Title: Pseudomonas putida PP_0408, Hydrolase or acyltransferase

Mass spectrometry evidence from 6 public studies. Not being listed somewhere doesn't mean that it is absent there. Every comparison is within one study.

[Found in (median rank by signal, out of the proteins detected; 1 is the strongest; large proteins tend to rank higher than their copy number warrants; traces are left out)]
cultured cells: no. 1400 of 2600 (5 studies, 1300 to 2300)

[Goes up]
CRISPRi PP_0812+PP_0813+PP_1317 vs control strain — Pseudomonas putida KT2440 CRISPRi strains engineered for isoprenol production — 2.1-fold (n=3)
CRISPRi PP_0812+PP_0815+PP_4189 vs control strain — Pseudomonas putida KT2440 CRISPRi strains engineered for isoprenol production — 2-fold (n=3)

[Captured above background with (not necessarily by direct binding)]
PQQ2 probe vs native PQQ — Pseudomonas putida KT2440 cells labeled in situ and enriched on streptavidin — quantified only in PQQ2 probe (n=4)
PQQ4 probe vs native PQQ — Pseudomonas putida KT2440 cells labeled in situ and enriched on streptavidin — quantified only in PQQ4 probe (n=4)